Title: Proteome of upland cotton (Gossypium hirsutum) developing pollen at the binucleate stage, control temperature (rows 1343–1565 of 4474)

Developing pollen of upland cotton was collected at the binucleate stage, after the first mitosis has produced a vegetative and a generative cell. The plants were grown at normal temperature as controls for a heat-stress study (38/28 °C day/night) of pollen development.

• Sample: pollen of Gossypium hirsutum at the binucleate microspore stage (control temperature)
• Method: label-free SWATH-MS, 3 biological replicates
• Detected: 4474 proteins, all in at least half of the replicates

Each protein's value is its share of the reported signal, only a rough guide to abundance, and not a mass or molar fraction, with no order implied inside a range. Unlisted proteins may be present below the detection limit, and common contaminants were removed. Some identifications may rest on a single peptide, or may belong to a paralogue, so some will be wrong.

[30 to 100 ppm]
A0A1U8HN51; A0A1U8IS85; A0A1U8JB23; A0A1U8JEW0; A0A1U8JL64; A0A1U8KAU0; A0A1U8KD36; A0A1U8KEC7; A0A1U8KRA6; A0A1U8M440; A0A1U8MII5; A0A1U8N506; A0A1U8NKX4; A0A1U8PHD8; CHS2 (Chalcone synthase); CSD3s (Superoxide dismutase [Cu-Zn]); I1T4R2 (Sucrose synthase); I3NMV3 (Exocyst complex component SEC10-like); KCS7 (3-ketoacyl-CoA synthase); LOC107885944 (Heat shock cognate 70 kDa protein 2); LOC107886728 (Ubiquitin thioesterase); LOC107887018 (Serpin-ZX); LOC107887329 (Reticulon-like protein); LOC107888422 (Transmembrane 9 superfamily member); LOC107888546 (Probable mitochondrial-processing peptidase subunit beta, mitochondrial); LOC107888887 (Ureidoglycolate hydrolase); LOC107888918 (shikimate dehydrogenase (NADP(+))); LOC107889531 (Exo-poly-alpha-D-galacturonosidase).
LOC107889815 (Probable steroid-binding protein 3); LOC107890215 (Actin-depolymerizing factor 7); LOC107890510 (Protein transport protein SEC23); LOC107891074 (Aldo-keto reductase family 4 member C8 isoform X2); LOC107891439 (RNA-binding protein Y14); LOC107891919 (Universal stress protein PHOS32); LOC107892018 (Protein CASP); LOC107892067 (Aldose 1-epimerase); LOC107892347 (Thioredoxin H2); LOC107892381 (Probable mitochondrial-processing peptidase subunit beta, mitochondrial isoform X1); LOC107892631 (4-hydroxy-4-methyl-2-oxoglutarate aldolase); LOC107893361 (Thiol protease aleurain); LOC107894183 (Fatty acid amide hydrolase); LOC107894193 (4-hydroxy-3-methylbut-2-enyl diphosphate reductase); LOC107894289 (Polyadenylate-binding protein); LOC107895341 (Far upstream element-binding protein 1); LOC107896312 (Dihydrolipoamide acetyltransferase component of pyruvate dehydrogenase complex); LOC107897183 (Malonate--CoA ligase); LOC107897219 (Serine-threonine kinase receptor-associated protein); LOC107897353 (Malic enzyme); LOC107897716 (Red chlorophyll catabolite reductase, chloroplastic isoform X1); LOC107897825 (UDP-glucuronate decarboxylase); LOC107898491 (Succinate dehydrogenase [ubiquinone] iron-sulfur subunit, mitochondrial); LOC107898587 (Peptidyl-prolyl cis-trans isomerase); LOC107898667 (6,7-dimethyl-8-ribityllumazine synthase); LOC107900525 (Sorting and assembly machinery component 50 homolog); LOC107900970 (Mitochondrial import receptor subunit TOM40-1); LOC107901159 (Profilin).
LOC107901309 (glucan endo-1,3-beta-D-glucosidase); LOC107902197 (Sulfotransferase); LOC107903432 (40S ribosomal protein S8); LOC107903835 (Obg-like ATPase 1); LOC107904379 (DnaJ protein homolog); LOC107904508 (Uncharacterized protein); LOC107904764 (Uncharacterized protein At2g38710); LOC107905071 (Phosphoribosylaminoimidazole-succinocarboxamide synthase, chloroplastic); LOC107905686 (Inositol-1-monophosphatase); LOC107905740 (Ras-related protein RABB1c); LOC107905797 (Phosphotransferase); LOC107906350 (O-fucosyltransferase family protein); LOC107908087 (Mitochondrial outer membrane protein porin of 36 kDa); LOC107908200 (Hexosyltransferase); LOC107908489 (Uncharacterized protein isoform X1); LOC107908864 (Thioredoxin domain-containing protein 9 homolog); LOC107909453 (Ribosome-binding factor PSRP1, chloroplastic); LOC107909460 (26S proteasome regulatory subunit RPN10); LOC107909633 (aldehyde dehydrogenase (NAD(+))); LOC107909673 (protein-serine/threonine phosphatase); LOC107909693 (AP-1 complex subunit mu-2 isoform X1); LOC107910136 (UDP-glucose 6-dehydrogenase); LOC107910600 (S-adenosylmethionine synthase); LOC107910960 (Ferredoxin-2, mitochondrial); LOC107911992 (Methylesterase 10); LOC107912041 (aminobutyraldehyde dehydrogenase); LOC107913513 (non-specific serine/threonine protein kinase); LOC107914565 (Mitochondrial Rho GTPase).
LOC107914801 (Methylcrotonoyl-CoA carboxylase subunit alpha, mitochondrial); LOC107914876 (NADH dehydrogenase [ubiquinone] 1 alpha subcomplex subunit 13); LOC107915116 (Methylenetetrahydrofolate reductase); LOC107915336 (Protein NETWORKED 2D); LOC107916112 (procollagen-proline 4-dioxygenase); LOC107916181 (Peroxisomal fatty acid beta-oxidation multifunctional protein MFP2); LOC107916823 (Protein decapping 5); LOC107917780 (Probable voltage-gated potassium channel subunit beta); LOC107917862 (Multiple organellar RNA editing factor 8, chloroplastic/mitochondrial); LOC107917888 (Aldehyde dehydrogenase); LOC107919096 (Delta(3,5)-Delta(2,4)-dienoyl-CoA isomerase, peroxisomal); LOC107919928 (Heat shock cognate protein 80); LOC107919948 (Probable manganese-transporting ATPase PDR2); LOC107920034 (V-type proton ATPase subunit a); LOC107920179 (KH domain-containing protein At4g18375-like); LOC107920365 (5'-deoxynucleotidase); LOC107920379 (DNA damage-inducible protein 1-like); LOC107920503 (transaldolase); LOC107920609 (Leucine aminopeptidase 2, chloroplastic isoform X1); LOC107922027 (Ribosomal RNA small subunit methyltransferase G-like); LOC107922460 (Localized to the inner membrane of the chloroplast-like); LOC107922725 (Anamorsin homolog); LOC107923817 (Actin-interacting protein 1-2); LOC107923929 (Glucosidase II subunit alpha); LOC107924006 (Heat shock 70 kDa protein 17); LOC107924125 (DnaJ protein ERDJ3B); LOC107924203 (Cytochrome b5); LOC107924257 (Purple acid phosphatase).
LOC107924314 (dihydroorotase); LOC107924349 (Peptidyl-prolyl cis-trans isomerase); LOC107924466 (Mitochondrial adenine nucleotide transporter ADNT1); LOC107924587 (Uncharacterized protein isoform X1); LOC107924821 (Carboxypeptidase); LOC107926034 (40S ribosomal protein S17); LOC107926324 (Ras-related protein RABH1b); LOC107926628 (Xaa-Pro aminopeptidase); LOC107927126 (Transcription factor Pur-alpha 1 isoform X2); LOC107927132 (Mitochondrial dicarboxylate/tricarboxylate transporter DTC); LOC107927605 (Uricase); LOC107927608 (Copper transport protein ATX1); LOC107927999 (SH3 domain-containing protein 2 isoform X2); LOC107928882 (RNA helicase); LOC107928954 (Beta-ureidopropionase); LOC107929274 (acetyl-CoA carboxytransferase); LOC107929407 (Upstream activation factor subunit UAF30); LOC107930395 (MO25-like protein At5g47540); LOC107931472 (26S proteasome non-ATPase regulatory subunit 6 homolog); LOC107931769 (Heparanase-like protein 2); LOC107932387 (Dihydrolipoamide acetyltransferase component of pyruvate dehydrogenase complex); LOC107932439 (pyruvate decarboxylase); LOC107932764 (Heterogeneous nuclear ribonucleoprotein 1); LOC107933089 (ATP-dependent zinc metalloprotease FTSH 2, chloroplastic); LOC107933098 (Stress-induced-phosphoprotein 1); LOC107933299 (UMP-CMP kinase); LOC107933394 (Non-specific lipid transfer protein GPI-anchored 1); LOC107933510 (LOW QUALITY PROTEIN: polyadenylate-binding protein-interacting protein 12).
LOC107936466 (Heat shock protein 90-5, chloroplastic isoform X1); LOC107936474 (Tryptophan synthase alpha chain isoform X1); LOC107937165 (Eukaryotic translation initiation factor 3 subunit M); LOC107937370 (Late embryogenesis abundant protein 2); LOC107937928 (Serine/arginine-rich splicing factor RSZ22); LOC107938005 (methylcrotonoyl-CoA carboxylase); LOC107938153 (D-3-phosphoglycerate dehydrogenase); LOC107938660 (Malate dehydrogenase); LOC107939223 (Pinin); LOC107939699 (Ubiquitin carboxyl-terminal hydrolase); LOC107941033 (Mitochondrial pyruvate carrier); LOC107941612 (sulfate adenylyltransferase); LOC107941819 (Elongation factor P isoform X1); LOC107941973 (SNF1-related protein kinase regulatory subunit gamma-1); LOC107942814 (Pyruvate kinase); LOC107942828 (DUF21 domain-containing protein At4g14240); LOC107942832 (ATP-dependent (S)-NAD(P)H-hydrate dehydratase); LOC107942921 (60S ribosomal protein L13a-4); LOC107943169 (Uncharacterized protein LOC107943169); LOC107943593 (Eukaryotic translation initiation factor 3 subunit G); LOC107943730 (Phosphoinositide phosphatase SAC7); LOC107944187 (Cell division cycle protein 48 homolog); LOC107945202 (assimilatory sulfite reductase (ferredoxin)); LOC107945224 (Coatomer subunit delta); LOC107945507 (RNA helicase); LOC107945518 (Probable acyl-activating enzyme 18, peroxisomal isoform X1); LOC107945558 (Palmitoyl-protein thioesterase 1); LOC107947318 (Probable polygalacturonase).
LOC107948607 (cAMP-regulated phosphoprotein 19-related protein); LOC107948790 (E2 ubiquitin-conjugating enzyme); LOC107949020 (monodehydroascorbate reductase (NADH)); LOC107949056 (phosphoribosylaminoimidazole carboxylase); LOC107949140 (NADH:quinone reductase); LOC107949601 (glutamate-1-semialdehyde 2,1-aminomutase); LOC107949823 (Eukaryotic peptide chain release factor subunit 1-3-like); LOC107950204 (ATP-dependent zinc metalloprotease FTSH 7, chloroplastic); LOC107950306 (Differentially expressed in FDCP 6 homolog isoform X1); LOC107950386 (Apoptotic chromatin condensation inducer in the nucleus-like); LOC107950550 (Binding partner of ACD11 1); LOC107950819 (Short-chain dehydrogenase/reductase); LOC107951184 (Plant UBX domain-containing protein 10); LOC107951445 (Signal peptidase complex subunit 2); LOC107951495 (Sedoheptulose-1,7-bisphosphatase, chloroplastic); LOC107951997 (Nuclear pore complex protein NUP50A-like); LOC107953391 (Thioredoxin M3, chloroplastic isoform X3); LOC107953643 (Monocopper oxidase-like protein SKS1); LOC107953693 (Thylakoid lumenal 16.5 kDa protein, chloroplastic); LOC107953821 (Pyrroline-5-carboxylate reductase); LOC107954677 (Wound-induced basic protein-like); LOC107955371 (Acyl-coenzyme A thioesterase 9, mitochondrial); LOC107955448 (Deoxyhypusine hydroxylase); LOC107955772 (Serine/threonine-protein phosphatase 4 regulatory subunit 2 isoform X1); LOC107956745 (Polygalacturonase); LOC107957074 (Protein BLISTER isoform X2); LOC107957231 (T-complex protein 1 subunit epsilon); LOC107957248 (RNA helicase).
LOC107957264 (COP9 signalosome complex subunit 1 isoform X1); LOC107957852 (Phosphoglycerate mutase-like protein 1); LOC107957888 (Probable pectin methylesterase CGR2); LOC107958018 (Heat shock cognate 70 kDa protein 2); LOC107958106 (26S proteasome non-ATPase regulatory subunit 14 homolog); LOC107958403 (RNA helicase); LOC107958543 (Ran-binding protein 1 homolog a); LOC107958684 (Eukaryotic translation initiation factor isoform X1); LOC107959339 (Macro domain-containing protein VPA0103); LOC107959510 (Dual specificity protein phosphatase 4); LOC107959767 (Carboxypeptidase); LOC107959985 (Fructose-bisphosphate aldolase); LOC107960250 (Coatomer subunit zeta); LOC107960407 (Outer envelope pore protein 24A, chloroplastic); LOC107961637 (20 kDa chaperonin, chloroplastic isoform X1); LOC107961968 (Probable dolichyl-diphosphooligosaccharide--protein glycosyltransferase subunit 3B); LOC107961973 (Tryptophan synthase); LOC107962708 (Profilin); LOC107962757 (Uncharacterized protein LOC107901134); LOC107963759 (Replication factor C subunit 2); LOC107963780 (GMP synthase [glutamine-hydrolyzing]); LOC107963915 (Lactoylglutathione lyase); LTP8 (Non-specific lipid-transfer protein); Q6DXU0 (Putative GTP-binding protein); Q6S9W9 (aminobutyraldehyde dehydrogenase); SnRK1alpha (non-specific serine/threonine protein kinase); UGD4 (UDP-glucose 6-dehydrogenase).